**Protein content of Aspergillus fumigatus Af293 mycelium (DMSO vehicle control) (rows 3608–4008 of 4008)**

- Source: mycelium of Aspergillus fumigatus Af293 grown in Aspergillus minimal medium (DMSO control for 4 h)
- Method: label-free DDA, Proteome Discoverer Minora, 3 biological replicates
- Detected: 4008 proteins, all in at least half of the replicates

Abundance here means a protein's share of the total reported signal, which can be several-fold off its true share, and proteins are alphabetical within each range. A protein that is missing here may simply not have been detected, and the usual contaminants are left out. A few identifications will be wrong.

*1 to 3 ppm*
- Afu1g01990 (Ribosome biogenesis protein)
- Afu1g02080
- Afu1g02160 (Ortholog of Aspergillus fumigatus A1163 : AFUB_002540)
- Afu1g03090 (Putative mitochondrial integral membrane protein)
- Afu1g04120 (Has domain(s) with predicted CoA-transferase activity and role in metabolic process)
- Afu1g04210 (Ortholog(s) have cytosol, nuclear envelope localization)
- Afu1g04460 (Ortholog(s) have mitochondrion localization)
- Afu1g04780 (Putative peroxisomal ABC transporter)
- Afu1g05100 (Ortholog(s) have cytoplasm localization)
- Afu1g05580 (Ortholog(s) have glycogenin glucosyltransferase activity and role in glycogen metabolic process)
- Afu1g07110
- Afu1g08820 (Ortholog(s) have cytoplasm localization)
- Afu1g09350
- Afu1g09390 (Has domain(s) with predicted nucleic acid binding, zinc ion binding activity)
- Afu1g10110 (Ortholog(s) have extracellular region localization)
- Afu1g10640 (Ortholog(s) have role in RNA polymerase II complex import to nucleus, RNA polymerase III complex localization to nucleus and cytosol, nucleus localization)
- Afu1g10645
- Afu1g10690 (Ortholog(s) have cytosol localization)
- Afu1g10880 (Putative P-type calcium ATPase)
- Afu1g11880 (Has domain(s) with predicted acetoacetate-CoA ligase activity, catalytic activity and role in lipid metabolic process, metabolic process)
- Afu1g12010 (Ortholog of A. nidulans FGSC A4 : AN1090, A. oryzae RIB40 : AO090001000352, Aspergillus wentii : Aspwe1_0504431 and Aspergillus terreus NIH2624 : ATET_00399)
- Afu1g12400 (Has domain(s) with predicted arylformamidase activity and role in tryptophan catabolic process to kynurenine)
- Afu1g12810 (Has domain(s) with predicted role in regulation of transcription, DNA-templated and H4/H2A histone acetyltransferase complex localization)
- Afu1g13050 (Has domain(s) with predicted nucleic acid binding activity)
- Afu1g13160 (Putative geranylgeranyl diphosphate synthase)
- Afu1g13520 (SET domain protein)
- Afu1g13620 (Putative oligopeptide transporter)
- Afu1g13970 (Putative major facilitator superfamily (MFS) transporter)
- Afu1g14010 (Ortholog(s) have AP-2 adaptor complex, cytosol, nucleus, prospore membrane localization)
- Afu1g14260
- Afu1g14550 (Putative manganese superoxide dismutase)
- Afu1g14710 (Putative beta-glucosidase)
- Afu1g14750
- Afu1g15150 (Ortholog(s) have hydrolase activity, hydrolyzing O-glycosyl compounds activity and role in carbohydrate metabolic process)
- Afu1g15640 (Mss4-like superfamily protein, putative)
- Afu1g15890 (Has domain(s) with predicted phosphoric ester hydrolase activity)
- Afu1g17070 (Ortholog(s) have fungal-type vacuole localization)
- Afu1g17110 (Ortholog of A. nidulans AN0623)
- Afu2g00320 (Putative sterol delta 5,6-desaturase with a predicted role in ergosterol biosynthesis)
- Afu2g00570 (Has domain(s) with predicted N-acetyltransferase activity)
- Afu2g00750 (Predicted oxidoreductase)
- Afu2g01230 (Has domain(s) with predicted catalytic activity, lyase activity and role in metabolic process)
- Afu2g01330
- Afu2g01440 (Putative mitochondrial carrier protein)
- Afu2g03360 (Ortholog(s) have role in budding cell apical bud growth, cell separation after cytokinesis and cellular bud neck localization)
- Afu2g03370 (Ortholog(s) have role in ER to Golgi vesicle-mediated transport and endoplasmic reticulum localization)
- Afu2g03630
- Afu2g04240 (maleylacetoacetate isomerase involved in L-tyrosine degradation)
- Afu2g04290 (Ortholog(s) have role in steroid metabolic process)
- Afu2g05040 (Protein involved in glycosylphosphatidylinositol (GPI)-anchor biosynthesis and remodeling)
- Afu2g05410
- Afu2g05760 (Putative beta-ketoacyl synthase)
- Afu2g07930
- Afu2g08040 (C6 finger domain protein)
- Afu2g08450 (Ortholog(s) have transcription factor TFIIE complex localization)
- Afu2g08690 (Ortholog(s) have role in mitochondrion organization, nuclear migration, nucleus organization, spore germination, syncytium formation by plasma membrane fusion)
- Afu2g08770 (Has domain(s) with predicted zinc ion binding activity)
- Afu2g08790 (Putative zinc carboxypeptidase)
- Afu2g08900 (putative voltage-gated chloride channel)
- Afu2g09230 (Ortholog(s) have nucleolus localization)
- Afu2g09250
- Afu2g09360 (Has domain(s) with predicted DNA binding, RNA polymerase II transcription factor activity, sequence-specific DNA binding, zinc ion binding activit)
- Afu2g09550 (Ortholog(s) have biotin-)
- Afu2g09670
- Afu2g10310
- Afu2g10460 (Ortholog(s) have TORC2 complex, cell division site, cytosol, nucleus localization)
- Afu2g11430 (Ortholog(s) have gamma-tubulin binding activity and role in cytoplasmic microtubule organization, establishment or maintenance of cell polarity)
- Afu2g12390 (Ortholog(s) have protein kinase activator activity)
- Afu2g12430 (Protein expressed at higher levels in 48 h biofilm vs planktonic cells)
- Afu2g12520
- Afu2g12970 (Ortholog(s) have role in regulation of cytolysis)
- Afu2g13740 (Ortholog(s) have role in chromatin remodeling, positive regulation of protein phosphorylation, signal transduction involved in mitotic DNA replicat)
- Afu2g14950 (Ortholog(s) have nucleus localization)
- Afu2g16580
- Afu2g16670 (Ortholog(s) have cytosol localization)
- Afu2g16730 (Ortholog(s) have ubiquitin-protein transferase activity, role in protein import into peroxisome matrix, protein monoubiquitination and integral component of)
- Afu2g17220 (Ortholog(s) have sequence-specific DNA binding activity, role in regulation of transcription, DNA-templated and cytoplasm, nucleus localization)
- Afu3g00180 (Has domain(s) with predicted oxidoreductase activity and role in metabolic process)
- Afu3g00360 (Ortholog(s) have 5-amino-6-(5-phosphoribosylamino)uracil reductase activity, role in riboflavin biosynthetic process and cytosol, nucleus localization)
- Afu3g00680 (Copper amine oxidase)
- Afu3g03330
- Afu3g05690 (Ortholog(s) have role in transport and endoplasmic reticulum, integral component of Golgi membrane localization)
- Afu3g05720 (Ortholog(s) have gamma-tubulin binding activity)
- Afu3g06580 (Ortholog(s) have chromatin binding activity)
- Afu3g06680 (Ortholog(s) have ligase activity, role in protein lipoylation and mitochondrion localization)
- Afu3g06770 (Has domain(s) with predicted nucleic acid binding, zinc ion binding activity)
- Afu3g07015 (septin)
- Afu3g07460
- Afu3g07750 (Has domain(s) with predicted transferase activity, transferring acyl groups other than amino-acyl groups activity)
- Afu3g08350
- Afu3g08830
- Afu3g09640 (Putative cAMP independent regulatory protein)
- Afu3g10050
- Afu3g10260 (Has domain(s) with predicted role in mitotic nuclear division, mitotic spindle organization in nucleus and DASH complex, mitotic spindle localization)
- Afu3g10320 (Has domain(s) with predicted zinc ion binding activity)
- Afu3g10720
- Afu3g10930 (Ortholog(s) have double-stranded DNA binding, sequence-specific DNA binding activity)
- Afu3g10960 (Predicted adhesin-like protein)
- Afu3g11000 (Ortholog(s) have structural molecule activity, role in cellular response to drug, conjugation with cellular fusion, histone acetylation, protein c)
- Afu3g11940 (Has domain(s) with predicted zinc ion binding activity)
- Afu3g12320
- Afu3g13490 (Calcium activated cation channel with a predicted role in cellular cation homeostasis)
- Afu3g14110
- Afu3g14650
- Afu4g03160 (Ortholog(s) have U2-type spliceosomal complex, cytosol localization)
- Afu4g03770 (Ortholog(s) have cytosol, extracellular region localization)
- Afu4g03800
- Afu4g04390 (Ortholog(s) have DNA binding activity)
- Afu4g06080 (Ortholog(s) have myo-inositol transmembrane transporter activity and role in myo-inositol transport)
- Afu4g07260
- Afu4g07725 (protein of unknown function)
- Afu4g08360 (Ortholog(s) have role in cellular protein localization and cytosol, mediator complex localization)
- Afu4g08680
- Afu4g08910
- Afu4g09070 (Ortholog(s) have cytosol, nucleus localization)
- Afu4g10230
- Afu4g10370
- Afu4g10390 (Ortholog(s) have cytoplasm, nucleus localization)
- Afu4g10910
- Afu4g11570 (Ortholog(s) have mitotic spindle pole body, nucleus localization)
- Afu4g12200
- Afu4g12620 (Putative transmembrane copper transporter, involved in conidial pigmentation)
- Afu4g12760
- Afu4g12790 (Ortholog(s) have role in carbon utilization)
- Afu4g12970 (Pheromone processing endoprotease)
- Afu4g12980
- Afu4g14010
- Afu4g14810 (Putative cytochrome P450 monooxygenase)
- Afu5g00920 (Ortholog(s) have intracellular localization)
- Afu5g01180
- Afu5g02120
- Afu5g02440 (Ortholog(s) have role in positive regulation of mitotic metaphase/anaphase transition and anaphase-promoting complex, mitotic spindle pole body localization)
- Afu5g02690 (Ortholog(s) have role in conidiophore development)
- Afu5g03320 (Ortholog(s) have role in transcription initiation from RNA polymerase II promoter and nucleus localization)
- Afu5g03380 (Ortholog(s) have mitochondrion localization)
- Afu5g03410 (Ortholog(s) have cytosol, nucleus localization)
- Afu5g03580
- Afu5g03660 (Has domain(s) with predicted protein heterodimerization activity, role in transcription initiation from RNA polymerase II promoter and nucleus localization)
- Afu5g04333 (Ortholog(s) have cytosol, nucleus localization)
- Afu5g06410 (Ortholog(s) have transcription factor activity, sequence-specific DNA binding, transcription regulatory region DNA binding activity and role)
- Afu5g06970
- Afu5g07920
- Afu5g08160 (Ortholog(s) have cytosol, nucleus localization)
- Afu5g08510 (Ortholog(s) have role in nuclear migration along microtubule)
- Afu5g09200 (Ortholog(s) have protein homodimerization activity, ubiquitin protein ligase activity, ubiquitin-protein transferase activity)
- Afu5g12325
- Afu5g12380
- Afu5g12500
- Afu5g12610 (Has domain(s) with predicted transferase activity and role in biosynthetic process)
- Afu5g12770 (metallo-beta-lactamase superfamily protein)
- Afu5g12820
- Afu5g12850
- Afu5g12890
- Afu6g02040 (Ortholog(s) have role in nuclear migration along microtubule and dynein complex localization)
- Afu6g02410
- Afu6g02570 (Ortholog(s) have cytosol, nucleus localization)
- Afu6g02600
- Afu6g03480 (Nonribosomal peptide synthetase fmpE)
- Afu6g03940 (Ortholog(s) have cytosol, nucleus localization)
- Afu6g03950
- Afu6g04090 (Ortholog(s) have mitochondrion localization)
- Afu6g04490 (Putative cAMP-independent regulatory protein)
- Afu6g04590
- Afu6g05350 (Putative aspartic-type endopeptidase)
- Afu6g07170 (putative transcription factor)
- Afu6g07270 (Putative fatty acid CoA synthetase)
- Afu6g07700 (Has domain(s) with predicted ubiquitin-protein transferase activity, role in protein ubiquitination and ubiquitin ligase complex localization)
- Afu6g07840
- Afu6g07970 (Putative calpain-like protein)
- Afu6g08010
- Afu6g08160 (Has domain(s) with predicted catalytic activity, molybdenum ion binding, pyridoxal phosphate binding activity)
- Afu6g08290 (Has domain(s) with predicted GTP binding, GTPase activity, role in intracellular protein transport, protein transport, signal transduction, small GTPase med)
- Afu6g08370 (Ortholog(s) have role in fungal-type cell wall polysaccharide biosynthetic process and endoplasmic reticulum, plasma membrane, vacuole localization)
- Afu6g08800 (Ortholog(s) have nucleolus localization)
- Afu6g08870 (Ortholog(s) have cytosol, nucleus localization)
- Afu6g08990
- Afu6g10210 (Ortholog(s) have extracellular region localization)
- Afu6g11220 (Has domain(s) with predicted intracellular localization)
- Afu6g11410 (Ortholog(s) have manganese ion binding, nuclease activity)
- Afu6g12522 (Putative transcription factor and response regulator of a two-component signal transduction system)
- Afu6g12610 (Ortholog(s) have COPI-coated vesicle, Golgi apparatus localization)
- Afu6g12640 (Has domain(s) with predicted GTP binding activity)
- Afu6g14000 (Acetyltransferase pyr8)
- Afu7g02060
- Afu7g02300 (Ortholog of A. niger CBS 513.88 : An12g00330, A. oryzae RIB40 : AO090038000609, Aspergillus wentii : Aspwe1_0029503 and Aspergillus sydowii : Aspsy1_0161249)
- Afu7g03700 (Ortholog(s) have diacylglycerol O-acyltransferase activity, role in triglyceride biosynthetic process and endoplasmic reticulum localization)
- Afu7g03840
- Afu7g04130 (Ortholog(s) have polynucleotide adenylyltransferase activity, ribosomal large subunit binding activity)
- Afu7g04180 (Copper amine oxidase)
- Afu7g04250 (Protein-ER retention protein with a predicted role in protein glycosylation)
- Afu7g04330 (Has domain(s) with predicted ATP binding, protein kinase activity, protein tyrosine kinase activity and role in protein phosphorylation)
- Afu7g04460
- Afu7g05410 (Ortholog(s) have thiamine diphosphokinase activity, role in thiamine diphosphate biosynthetic process and cytoplasm localization)
- Afu7g05785
- Afu7g06350 (Putative phosphate transporter, phoB-regulated)
- Afu8g01800
- Afu8g04300
- Afu8g04560 (Ortholog of A. nidulans FGSC A4 : AN1465, AN8786, A. fumigatus Af293 : Afu8g01300, A. niger CBS 513.88 : An16g08420 and Aspergillus wentii : Aspwe1_0030845)
- Afu8g04620
- Afu8g04826
- Afu8g04970
- Afu8g05930

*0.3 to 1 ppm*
- Afu1g01950
- Afu1g02420 (Ortholog(s) have nucleus localization)
- Afu1g02500 (Ortholog(s) have DNA replication origin binding activity and nuclear chromatin, nuclear origin of replication recognition complex localization)
- Afu1g03540 (Has domain(s) with predicted protein tyrosine/serine/threonine phosphatase activity and role in protein dephosphorylation)
- Afu1g03820 (Ortholog(s) have U2-type spliceosomal complex localization)
- Afu1g04260 (Beta-1,3-endoglucanase, associated with cell wall)
- Afu1g04710
- Afu1g04880 (Ortholog(s) have Golgi apparatus localization)
- Afu1g05190
- Afu1g05230 (Predicted 3',5'-cyclic-AMP phosphodiesterase)
- Afu1g05550 (Has domain(s) with predicted DNA binding activity)
- Afu1g05595
- Afu1g06250 (Has domain(s) with predicted catalytic activity and role in metabolic process)
- Afu1g06880 (Ortholog(s) have membrane insertase activity, role in mitochondrial respiratory chain complex IV assembly, protein insertion into mitochond)
- Afu1g07150 (Ortholog(s) have cytosol, nucleus localization)
- Afu1g09070
- Afu1g09870 (Has domain(s) with predicted phosphatidylinositol binding activity and role in cell communication)
- Afu1g10980
- Afu1g12110 (Ortholog of A. nidulans FGSC A4 : AN10163, A. niger CBS 513.88 : An08g04410, Aspergillus wentii : Aspwe1_0154994 and Aspergillus sydowii : Aspsy1_0038225)
- Afu1g12510
- Afu1g12620 (Putative toxin efflux pump)
- Afu1g13230 (Ortholog(s) have nucleotidyltransferase activity)
- Afu1g13550 (Protein of unknown function identified by mass spectrometry)
- Afu1g14310
- Afu1g14880 (N-acylethanolamine amidohydrolase)
- Afu1g15130 (Ortholog(s) have GPI-anchor transamidase activity, role in attachment of GPI anchor to protein and GPI-anchor transamidase complex localization)
- Afu1g15330
- Afu1g15500 (Ortholog(s) have ribosome binding activity, role in cytoplasmic translation and extrinsic component of membrane, mitochondrial inner membrane localization)
- Afu1g16564
- Afu1g16720 (Ortholog(s) have role in receptor-mediated endocytosis and actin cortical patch localization)
- Afu1g17100
- Afu2g01070 (Ortholog(s) have role in GPI anchor biosynthetic process, conidium formation, regulation of growth rate)
- Afu2g01310
- Afu2g02130 (Ortholog(s) have oxidoreductase activity, acting on paired donors, with incorporation or reduction of molecular oxygen activity and role in glucosylceramide)
- Afu2g02275 (Ortholog(s) have proton-transporting ATP synthase activity, rotational mechanism activity)
- Afu2g02280 (Ortholog(s) have DASH complex localization)
- Afu2g02840 (Has domain(s) with predicted intracellular localization)
- Afu2g03760 (Ortholog(s) have CTD phosphatase activity, protein tyrosine phosphatase activity)
- Afu2g04200 (4-hydroxyphenylpyruvate dioxygenase involved in the L-tyrosine degradation pathway)
- Afu2g04220 (Homogentisate 1,2-dioxygenase involved in L-tyrosine degradation)
- Afu2g04770 (Ortholog(s) have role in autophagy, protein secretion)
- Afu2g05810 (Putative dienelactone hydrolase)
- Afu2g05830 (Putative transcription factor involved in regulation of gluconeogenesis and acquisition of iron)
- Afu2g06060 (Ortholog(s) have transcription coactivator activity, role in histone acetylation, transcription from RNA polymerase II promoter and Ada2/Gcn5/Ada3)
- Afu2g06100
- Afu2g06220 (Ortholog(s) have nucleus localization)
- Afu2g07870 (Patatin-like serine hydrolase)
- Afu2g08090 (Protein of unknown function, phoB-regulated)
- Afu2g08140 (Has domain(s) with predicted catalytic activity, role in RNA metabolic process and intracellular localization)
- Afu2g08650 (Ortholog(s) have endoplasmic reticulum localization)
- Afu2g08880
- Afu2g08940
- Afu2g11550 (Putative ergosterol biosynthesis protein)
- Afu2g11990 (Putative pten 3-phosphoinositide phosphatase alpha with a predicted role in lipid metabolism)
- Afu2g12080 (Ortholog(s) have copper uptake transmembrane transporter activity, inorganic phosphate transmembrane transporter activity)
- Afu2g12540
- Afu2g13060 (Putative calcineurin binding protein)
- Afu2g13080
- Afu2g13100
- Afu2g15010 (Ortholog(s) have protein kinase activity)
- Afu2g16420
- Afu3g00960 (Ortholog(s) have extracellular region localization)
- Afu3g02257 (Has domain(s) with predicted hydrolase activity)
- Afu3g02430
- Afu3g03650 (Putative acetyltransferase with a predicted role in iron metabolism)
- Afu3g04120 (Histone methyltransferase (H3-K4 specific))
- Afu3g06100
- Afu3g07120 (Has domain(s) with predicted role in transmembrane transport and integral component of membrane localization)
- Afu3g07370 (Ortholog(s) have nitrate reductase (NADPH) activity and role in molybdopterin cofactor biosynthetic process)
- Afu3g07550
- Afu3g09960 (Putative aureobasidin resistance protein)
- Afu3g10350
- Afu3g10780
- Afu3g11410
- Afu3g12370 (Ortholog(s) have proton-transporting ATPase activity, rotational mechanism activity)
- Afu3g12530 (Putative sensor histidine kinase/response regulator)
- Afu3g12810
- Afu3g13840
- Afu3g14140 (Predicted metacaspase, an aspartate-specific cysteine protease involved in apoptosis)
- Afu3g14260
- Afu4g01392
- Afu4g02900 (Putative sensor histidine kinase/response regulator)
- Afu4g03321 (Putative methyltransferase)
- Afu4g03400 (protein of unknown function)
- Afu4g04110 (Ortholog(s) have cytosol, nucleus localization)
- Afu4g04730 (Has domain(s) with predicted 5-amino-6-(5-phosphoribosylamino)uracil reductase activity and role in oxidation-reduction process, riboflavin biosynthetic process)
- Afu4g06560 (Ortholog of Aspergillus fumigatus A1163 : AFUB_063640 and Aspergillus terreus NIH2624 : ATET_05579)
- Afu4g07330 (Ortholog(s) have endoplasmic reticulum localization)
- Afu4g07770
- Afu4g07870 (Has domain(s) with predicted protein disulfide oxidoreductase activity)
- Afu4g09050 (Putative serine/threonine-protein kinase)
- Afu4g09300 (Has domain(s) with predicted N-acetyltransferase activity)
- Afu4g10040 (Ortholog(s) have role in positive regulation of cell-substrate adhesion and Golgi cisterna, cytosol, endosome localization)
- Afu4g12180 (Has domain(s) with predicted DNA binding, RNA polymerase II transcription factor activity, sequence-specific DNA binding, zinc ion binding activit)
- Afu4g12910
- Afu4g13200
- Afu4g13860 (Has domain(s) with predicted FAD binding, oxidoreductase activity and role in metabolic process)
- Afu4g14840 (Transferase family protein)
- Afu5g00770
- Afu5g00800 (Ortholog of Neosartorya fischeri NRRL 181 : NFIA_041390 and Aspergillus fumigatus A1163 : AFUB_049260)
- Afu5g01890 (Putative peptidyl-prolyl cis-trans isomerase)
- Afu5g02040 (Putative extracellular lipase)
- Afu5g02140 (Putative inositol polyphosphate phosphatase)
- Afu5g02300 (Has domain(s) with predicted peroxidase activity)
- Afu5g02970
- Afu5g05800 (Has domain(s) with predicted peptidase activity, role in signal peptide processing and integral component of membrane, signal peptidase complex localization)
- Afu5g06020
- Afu5g06300
- Afu5g06530
- Afu5g07270 (Has domain(s) with predicted role in regulation of transcription from RNA polymerase III promoter)
- Afu5g07790 (Ortholog(s) have role in cytoplasmic mRNA processing body assembly, deadenylation-independent decapping of nuclear-transcribed mRNA, mRNA 3'-end processing)
- Afu5g07860 (Putative phosphatase family protein)
- Afu5g07960 (Ortholog(s) have cytosol localization)
- Afu5g08000
- Afu5g08210 (Ortholog(s) have dolichyl-phosphate beta-glucosyltransferase activity and endoplasmic reticulum membrane localization)
- Afu5g08320
- Afu5g09080 (Ortholog(s) have role in positive regulation of transcription from RNA polymerase II promoter and SAGA complex, cytosol localization)
- Afu5g09550 (Ortholog(s) have ceramide glucosyltransferase activity and role in filamentous growth, glucosylceramide biosynthetic process, pathogenesis)
- Afu5g10240
- Afu5g11130 (Ortholog(s) have ATPase activity, tRNA binding activity, role in regulation of transcription from RNA polymerase II promoter, tRNA wobble uridine modificati)
- Afu5g11580 (Ortholog(s) have cytosol, nucleus localization)
- Afu5g11940 (Ortholog of A. nidulans FGSC A4 : AN0108, A. niger CBS 513.88 : An18g02440, Aspergillus wentii : Aspwe1_0131348 and Aspergillus sydowii : Aspsy1_0195151)
- Afu5g12550 (Ortholog(s) have endoplasmic reticulum localization)
- Afu5g12870 (Ortholog(s) have cytosol, nucleus localization)
- Afu5g13240 (Has domain(s) with predicted inositol-1,4,5-trisphosphate 3-kinase activity)
- Afu5g13280
- Afu5g13530
- Afu5g13710 (Putative carboxylesterase)
- Afu6g00630 (Major facilitator superfamily (MFS) transporter)
- Afu6g01950 (Transcript up-regulated in conidia exposed to neutrophils)
- Afu6g02080 (Ortholog of Aspergillus fumigatus A1163 : AFUB_096260)
- Afu6g02190
- Afu6g03870 (protein of unknown function)
- Afu6g03890 (Spore-specific catalase)
- Afu6g04410 (Has domain(s) with predicted role in regulation of store-operated calcium entry and integral component of endoplasmic reticulum membrane localization)
- Afu6g04630
- Afu6g07100 (Ortholog(s) have role in peptidyl-diphthamide biosynthetic process from peptidyl-histidine and cytosol localization)
- Afu6g07890
- Afu6g08790 (Ortholog(s) have double-stranded DNA binding activity, role in chromatin remodeling, nucleosome positioning and cytoplasm, nucleus localization)
- Afu6g09020 (Glycosylphosphatidylinositol (GPI) transamidase component)
- Afu6g09100 (Has domain(s) with predicted catalytic activity)
- Afu6g10590
- Afu6g11140 (Ortholog(s) have role in S-adenosylmethionine biosynthetic process and fungal-type vacuole membrane localization)
- Afu6g11570
- Afu6g12290 (PH domain protein)
- Afu6g12350 (Ortholog(s) have role in CVT pathway, autophagosome assembly, late nucleophagy, mitophagy, piecemeal microautophagy of nucleus, protein homooligomerizatio)
- Afu6g13160 (serine/threonine protein kinase)
- Afu6g14510 (Has domain(s) with predicted FAD binding, oxidoreductase activity and role in metabolic process)
- Afu7g00690 (Putative aminotransferase)
- Afu7g01600
- Afu7g02010 (Has domain(s) with predicted heme binding activity)
- Afu7g03720
- Afu7g03850 (Has domain(s) with predicted catalytic activity, nitronate monooxygenase activity and role in oxidation-reduction process)
- Afu7g04400
- Afu7g05730
- Afu7g05990 (Ortholog(s) have mitochondrion localization)
- Afu7g06390 (Putative MFS alpha-glucoside transporter)
- Afu8g00630 (Ortholog(s) have extracellular region localization)
- Afu8g00962 (Has domain(s) with predicted electron carrier activity, heme binding, iron ion binding, monooxygenase activity, oxidoreductase activity, acting on paired do)
- Afu8g04390
- Afu8g04940 (Ortholog(s) have diacylglycerol cholinephosphotransferase activity, role in CDP-choline pathway and Golgi apparatus, mitochondrial outer membrane localization)
- Afu8g05520
- Afu8g05760
- Afu8g07340

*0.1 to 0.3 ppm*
- Afu1g01760 (Ortholog of A. nidulans FGSC A4 : AN0379, A. oryzae RIB40 : AO090005000918, Aspergillus wentii : Aspwe1_0025697 and Aspergillus sydowii : Aspsy1_0115500)
- Afu1g05010 (Putative MFS transporter)
- Afu1g06020
- Afu1g07750 (Ortholog(s) have role in chromatin remodeling and Clr6 histone deacetylase complex I'', Rpd3L-Expanded complex, Rpd3S complex localization)
- Afu1g11890 (Putative serine palmitoyltransferase 2 with a predicted role in sphingolipid biosynthesis)
- Afu1g12720
- Afu2g01810
- Afu2g04440 (Ortholog(s) have cytosol localization)
- Afu2g08720
- Afu2g09500 (Has domain(s) with predicted role in response to stress)
- Afu2g16360 (Ortholog(s) have 2,5-diamino-6-ribitylamino-4(3H)-pyrimidinone 5'-phosphate deaminase activity, pseudouridine synthase activity, role in riboflavin biosynt)
- Afu2g17300 (Predicted glutathione S transferase)
- Afu3g07700
- Afu3g08010 (C2H2 transcription factor)
- Afu3g12830 (Has domain(s) with predicted role in response to stress and integral component of membrane localization)
- Afu4g03130 (Has domain(s) with predicted hydrolase activity)
- Afu4g04640 (Has domain(s) with predicted role in ubiquitin-dependent protein catabolic process)
- Afu4g12400 (Has domain(s) with predicted zinc ion binding activity)
- Afu5g04440 (Ortholog(s) have RNA stem-loop binding, double-stranded RNA binding, ribonuclease III activity)
- Afu5g13150
- Afu5g13810 (Transulfuration enzyme family protein)
- Afu6g03570 (Has domain(s) with predicted hydrolase activity, hydrolyzing O-glycosyl compounds activity and role in carbohydrate metabolic process)
- Afu6g04290 (Putative phosphoethanolamine N-methyltransferase)
- Afu6g06820 (Ortholog of A. nidulans FGSC A4 : AN5751, A. niger CBS 513.88 : An18g06170, Aspergillus wentii : Aspwe1_0419534 and Aspergillus sydowii : Aspsy1_0043675)
- Afu7g01280
- Afu7g01550 (Ortholog(s) have role in Group I intron splicing and mitochondrion localization)
- Afu8g00920 (UDP-glucose dehydrogenase)
- Afu8g05540
- Afu8g06405 (protein of unknown function)

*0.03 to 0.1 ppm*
- Afu1g05280
- Afu4g04000
- Afu5g09180 (Ortholog(s) have extracellular region localization)
- Afu5g11890
- Afu7g06670

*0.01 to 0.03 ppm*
- Afu1g06920 (Ortholog(s) have role in conidiophore development, hyphal growth)